# Tango6 Transport and Golgi organization protein 6 homolog in Mus musculus [Q8C3S2]

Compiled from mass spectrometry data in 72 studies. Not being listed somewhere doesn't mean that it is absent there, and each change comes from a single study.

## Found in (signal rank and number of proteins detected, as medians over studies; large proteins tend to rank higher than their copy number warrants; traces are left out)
- B16-F10 cells — #1900 of 7400 (1 study)
- ML-1 cells — #2500 of 7000 (1 study)
- tenocytes — #2600 of 6200 (1 study)
- lung adenocarcinoma cells — #2500 of 5500 (1 study)
- cortical GFP-negative cells — #2000 of 3200 (1 study)
- pluripotent stem cells — #3300 of 7000 (1 study)
- embryonic stem cells — #3000 of 5600 (15 studies, middle half 2400 to 3500)
- left atrium — #3000 of 5500 (1 study)
- right ventricle — #2900 of 5100 (1 study)
- right atrium — #3100 of 5500 (1 study)
- somites — #3800 of 7500 (1 study)
- activated CD4+ T cells — #3000 of 4800 (1 study)
- B cells — #3800 of 7500 (1 study)
- bone marrow inflammatory monocytes — #3600 of 6700 (1 study)
- lung fibroblasts — #3700 of 7100 (1 study)
- posterior presomitic mesoderm — #3800 of 7400 (1 study)
- colon epithelial cells — #3100 of 4700 (1 study)
- retina — #3900 of 7300 (1 study)
- anterior presomitic mesoderm — #4100 of 7500 (1 study)
- visceral adipose tissue — #4500 of 8700 (1 study)
- subcutaneous adipose tissue — #4500 of 8700 (1 study)
- embryo — #3700 of 5700 (1 study)
- embryonic fibroblasts — #4000 of 6700 (7 studies, 3100 to 5500)
- CGR8 cells — #3900 of 6000 (1 study)
- striatum — #4700 of 8800 (1 study)
- NIH-3T3 cells — #4100 of 6800 (2 studies, 3800 to 4500)
- T cells — #3900 of 6100 (1 study)
- thoracic aorta — #4500 of 7900 (1 study)
- CD8+ T cells — #4500 of 7700 (3 studies, 4000 to 5300)
- E0771 cells — #4000 of 6000 (1 study)
- diaphragm — #4100 of 6100 (1 study)
- MutuDC cells — #4200 of 6400 (1 study)
- primary neurons — #5000 of 9200 (1 study)
- Hepa 1-6 cells — #5000 of 7800 (1 study)
- blood progenitor cells — #5300 of 8300 (1 study)
- kidney — #6100 of 11000 (1 study)
- brown adipose tissue — #5400 of 7900 (1 study)
- liver — #5800 of 8600 (3 studies, 5100 to 5900)
- brain — #6400 of 10000 (2 studies, 6400 to 6500)
- glomeruli — #6600 of 9700 (1 study)

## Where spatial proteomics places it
- cytoplasm (UniProt gives membrane) — liver

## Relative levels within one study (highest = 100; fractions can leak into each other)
- fractions of neural stem cells: cytosol 100, whole 76, nucleus 32

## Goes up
- CD19+ B cells sorted from lymph nodes of adult C57BL/6 mice | LPS and IL-4 (24 h) vs naive | 1.8× (n=3)
- B cells purified from lymph nodes of adult C57BL/6 mice | anti-IgM (40 h) vs naive | 1.8× (n=3)
- B cells purified from lymph nodes of adult C57BL/6 mice | anti-IgM + anti-CD40 (40 h) vs naive | 2.2× (n=3)
- B cells purified from lymph nodes of adult C57BL/6 mice | anti-IgM + anti-CD40 + IL-4 (40 h) vs naive | 2.1× (n=3)
- B cells purified from lymph nodes of adult C57BL/6 mice | anti-IgM + IL-4 (40 h) vs naive | 1.9× (n=3)
- CD8+ T cells from wild-type mice | CD3/CD28 stimulation for 48 h vs not stimulated, Foxk1 knockout | 1.6× (n=4)
- mouse embryonic fibroblasts and early iPSC colonies during reprogramming with Yamanaka factors | day 3 vs day 0 of reprogramming, wild-type | 2.1× (n=3)
- mouse embryonic stem cells (E14TG2a) differentiated towards epiblast-like cells | 24 h of epiblast-like cell induction vs untreated | 1.6× (n=4)
- mouse embryonic stem cells (E14TG2a) differentiated towards epiblast-like cells | 48 h of epiblast-like cell induction vs untreated | 1.8× (n=4)
- mouse embryonic stem cells (E14TG2a) differentiated towards epiblast-like cells | 72 h of epiblast-like cell induction vs untreated | 1.6× (n=4)
- mouse E14Tg2a embryonic stem cells | 2iL to serum/LIF for 7 days vs 2iL | 1.7× (n=3)
- immortalized bone-marrow-derived macrophages from mice | Pam3CSK4 (100 ng/mL, 6 h) vs untreated | 2.3× (n=3)
- allograft tumors of mouse melanoma cells grown in C57BL/6 mice | Ndufs4 knockout vs non-targeting control | 1.4× (n=4)
- sorted male germ cells from mouse testis | early pachytene vs zygotene spermatocytes | 1.6× (n=3)

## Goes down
- splenic follicular B cells from mice, sorted and activated in culture with anti-IgM and IL-4 for 24 h | Myc knockout vs control | 2.3× (n=3)
- mouse embryonic fibroblasts and early iPSC colonies during reprogramming with Yamanaka factors | CYLD-deficient vs wild-type, day 3 of reprogramming | 1.6× (n=3)
- mouse Hepa1-6 hepatoma cells | 6-AN/Cys@ZIF-8 (24 h) vs untreated | 2.2× (n=4)
- livers of adult female mice after 24 h fasting | hepatocyte Tsc1 knockout vs wild type | 1.4× (n=4)
- livers of adult female mice after 24 h fasting | hepatocyte Tsc1 knockout with RagA GTP vs wild type | 1.4× (n=4)
- liver of mice | liver-specific Lonp1 knockout vs wild type | 1.9× (n=3)
- cultured primary mouse mast cells | IL-4 vs untreated | quantified only in untreated (n=4)
- cultured primary mouse mast cells | IgE, IL-4 and IL-33 vs untreated | 2.6× (n=4)
- mouse embryonic fibroblast (MEF) cells | osmotic stress (sucrose 450 mosm/L, 24 h) vs control medium, both mock transfected | 2.4× (n=5)
- mouse embryonic fibroblast (MEF) cells | osmotic stress (sucrose 450 mosm/L, 24 h) vs control medium, both Bpgm knockdown | 1.7× (n=5)
- sorted male germ cells from mouse testis | zygotene vs leptotene spermatocytes | 2.3× (n=3)

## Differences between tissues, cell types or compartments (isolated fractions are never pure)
- mouse neural stem cells | nucleus vs cytosol | 3× lower (n=4)

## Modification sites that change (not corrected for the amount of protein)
- S561 phosphorylation (Q8C3S2): ULK1/ULK2 double knockout mouse embryonic fibroblasts | HBSS starvation (1 h) vs fed DMEM, in ULK1-re-expressing cells | 1.5× higher (n=5)
- S561 phosphorylation (Q8C3S2): quiescent primary lung fibroblasts from mice, grown to confluence in culture | 32 °C vs 37 °C, both in 350 mOsm/l medium | 1.7× higher (n=2)
- S787 phosphorylation (Q8C3S2): mouse Ba/F3 pro-B cells expressing JAK2 | JAK2 V617F vs wild-type JAK2, both untreated | 1.5× lower (n=4)
- T786 phosphorylation (Q8C3S2): quiescent primary lung fibroblasts from mice, grown to confluence in culture | 32 °C vs 37 °C, both in 350 mOsm/l medium | 1.6× higher (n=2)